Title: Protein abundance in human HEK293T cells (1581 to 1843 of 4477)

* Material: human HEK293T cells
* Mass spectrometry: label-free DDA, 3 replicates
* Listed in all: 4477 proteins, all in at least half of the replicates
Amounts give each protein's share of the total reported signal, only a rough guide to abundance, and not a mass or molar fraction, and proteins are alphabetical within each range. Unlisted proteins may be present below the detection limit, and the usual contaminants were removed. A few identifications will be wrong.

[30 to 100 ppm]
gene	accession
ACACA	Q13085
ACOT13	Q9NPJ3
ADD1	P35611
ADRM1	Q16186
AGPS	O00116
AK6	Q9Y3D8
ALDH3A2	P51648
ANAPC1	Q9H1A4
AP3M1	Q9Y2T2
ARF6	P62330
ARL6IP5	O75915
ARMT1	Q9H993
ATG3	Q9NT62
ATP6AP1	Q15904
ATP6AP2	O75787
ATP6V1D	Q9Y5K8
ATP6V1H	Q9UI12
BLMH	Q13867
BNIP1	Q12981
BRCC3	P46736
BRD2	P25440
BTAF1	O14981
BTF3L4	Q96K17
BUD31	P41223
CALM3	P0DP25
CAPZA2	P47755
CBFB	Q13951
CCDC43	Q96MW1
CDC34	P49427
CDK7	P50613
CDK9	P50750
CGGBP1	Q9UFW8
CLASP2	O75122
CLINT1	Q14677
CMBL	Q96DG6
CMTR1	Q8N1G2
CNBP	P62633
COA7	Q96BR5
COASY	Q13057
COIL	P38432
COLGALT1	Q8NBJ5
COMT	P21964
CRTAP	O75718
CWF19L1	Q69YN2
CYB5R1	Q9UHQ9
CZIB	Q9NWV4
DBN1	Q16643
DCAF7	P61962
DCAKD	Q8WVC6
DDX10	Q13206
DDX20	Q9UHI6
DDX24	Q9GZR7
DDX41	Q9UJV9
DERA	Q9Y315
DHRS7B	Q6IAN0
DPH5	Q9H2P9
DPYSL2	Q16555
DRG2	P55039
EMC7	Q9NPA0
EML4	Q9HC35
ENOPH1	Q9UHY7
EXOSC9	Q06265
FAM98B	Q52LJ0
FASTKD2	Q9NYY8
FDFT1	P37268
FDXR	P22570
FKBP10	Q96AY3
FKBP1A	P62942
FMR1	Q06787
FN3KRP	Q9HA64
FXR2	P51116
GADD45GIP1	Q8TAE8
GATAD2A	Q86YP4
GCDH	Q92947
GCLM	P48507
GGH	Q92820
GINS2	Q9Y248
GLA	P06280
GLRX5	Q86SX6
GLS	O94925
GMFB	P60983
GNB1L	Q9BYB4
GSTZ1	O43708
GTF3C3	Q9Y5Q9
GYS1	P13807
HAX1	O00165
HDAC1	Q13547
HEBP2	Q9Y5Z4
HEXB	P07686
HINT2	Q9BX68
HLTF	Q14527
HM13	Q8TCT9
HSPA14	Q0VDF9
IDH2	P48735
IK	Q13123
ILKAP	Q9H0C8
IMP4	Q96G21
IPO11	Q9UI26
KDM1A	O60341
KIF4A	O95239
KIFBP	Q96EK5
LACTB2	Q53H82
LARP4	Q71RC2
LNPEP	Q9UIQ6
LPCAT1	Q8NF37
LSM12	Q3MHD2
LYPLA2	O95372
LYPLAL1	Q5VWZ2
MAP2K1	Q02750
MARCKS	P29966
MARCKSL1	P49006
ME2	P23368
MEMO1	Q9Y316
METTL1	Q9UBP6
MGME1	Q9BQP7
MLEC	Q14165
MMAB	Q96EY8
MRPL2	Q5T653
MRPL23	Q16540
MRPL43	Q8N983
MRPL47	Q9HD33
MRPL49	Q13405
MRPS18B	Q9Y676
MRPS25	P82663
MSI2	Q96DH6
MTDH	Q86UE4
MTPN	P58546
NDUFA6	P56556
NDUFS7	O75251
NHLRC2	Q8NBF2
NIF3L1	Q9GZT8
NIPSNAP3A	Q9UFN0
NIT1	Q86X76
NKRF	O15226
NMD3	Q96D46
NOL9	Q5SY16
NPLOC4	Q8TAT6
NSFL1C	Q9UNZ2
NT5C3A	Q9H0P0
NT5C3B	Q969T7
NT5DC2	Q9H857
NUBP2	Q9Y5Y2
NUDT16L1	Q9BRJ7
NUFIP2	Q7Z417
NUP153	P49790
NUP37	Q8NFH4
NUP43	Q8NFH3
NUP85	Q9BW27
NVL	O15381
OGA	O60502
OSBP	P22059
OSTC	Q9NRP0
P3H1	Q32P28
PACSIN3	Q9UKS6
PALS2	Q9NZW5
PAPOLA	P51003
PCBD1	P61457
PDS5A	Q29RF7
PFN2	P35080
PHF5A	Q7RTV0
PITHD1	Q9GZP4
PMM2	O15305
POLA1	P09884
POLDIP3	Q9BY77
POLR2C	P19387
POLR2H	P52434
POLR3A	O14802
PPIE	Q9UNP9
PPM1F	P49593
PPME1	Q9Y570
PPP2R2A	P63151
PPP4R3A	Q6IN85
PRKAR1A	P10644
PRPSAP1	Q14558
PRXL2A	Q9BRX8
PSMD10	O75832
PSMG3	Q9BT73
PTGES2	Q9H7Z7
PTP4A2	Q12974
PUS7	Q96PZ0
PWP1	Q13610
RAB4A	P20338
RAB8A	P61006
RAD21	O60216
RAP1GDS1	P52306
RBM34	P42696
REXO2	Q9Y3B8
RFC3	P40938
RIC8A	Q9NPQ8
RIOX2	Q8IUF8
ROCK1	Q13464
RPIA	P49247
RPL36A	P83881
RPP38	P78345
RRP15	Q9Y3B9
RRP7A	Q9Y3A4
RRS1	Q15050
SCAF8	Q9UPN6
SDCBP	O00560
SEC22B	O75396
SEC63	Q9UGP8
SEPTIN9	Q9UHD8
SERPINB6	P35237
SF1	Q15637
SH3BGRL	O75368
SH3GLB1	Q9Y371
SIN3A	Q96ST3
SLC25A22	Q9H936
SMCHD1	A6NHR9
SMN1	Q16637
SNRPC	P09234
SNRPGP15	A8MWD9
SNX12	Q9UMY4
SNX6	Q9UNH7
SPC25	Q9HBM1
SPR	P35270
SPRYD4	Q8WW59
SPTAN1	Q13813
SRSF11	Q05519
SUCLG2	Q96I99
SUMF2	Q8NBJ7
SUPV3L1	Q8IYB8
SYMPK	Q92797
SYNJ2BP	P57105
TARS2	Q9BW92
TBC1D15	Q8TC07
TBRG4	Q969Z0
TELO2	Q9Y4R8
THUMPD1	Q9NXG2
THYN1	Q9P016
TIGAR	Q9NQ88
TIMM23	O14925
TM9SF3	Q9HD45
TMA16	Q96EY4
TMED7	Q9Y3B3
TMEM214	Q6NUQ4
TMEM70	Q9BUB7
TMX2	Q9Y320
TOR1AIP1	Q5JTV8
TRAPPC11	Q7Z392
TRAPPC4	Q9Y296
TRMT61A	Q96FX7
TSEN34	Q9BSV6
TTC19	Q6DKK2
TTC9C	Q8N5M4
TUBGCP2	Q9BSJ2
TXNRD1	Q16881
UBE2E3	Q969T4
UBLCP1	Q8WVY7
UBQLN4	Q9NRR5
UCK1	Q9HA47
UQCRH	P07919
URB2	Q14146
USP39	Q53GS9
VAPA	Q9P0L0
VPS25	Q9BRG1
WBP11	Q9Y2W2
WDR18	Q9BV38
WDR44	Q5JSH3
WDR75	Q8IWA0
YARS2	Q9Y2Z4
YME1L1	Q96TA2
YTHDC2	Q9H6S0